**Os09g0453800 – Os09g0453800 protein, Oryza sativa**

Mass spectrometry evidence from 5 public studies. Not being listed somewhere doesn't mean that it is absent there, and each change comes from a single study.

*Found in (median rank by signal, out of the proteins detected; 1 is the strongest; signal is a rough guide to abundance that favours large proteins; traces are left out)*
seedling — #910 of 4200 (1 study)
shoot — #1000 of 4300 (1 study)
leaf — #1400 of 7800 (3 studies, 800 to 1600)
shoot (Oryza sativa with Rhizoctonia solani) — #1100 of 4300 (1 study)
seed — #1700 of 6000 (1 study)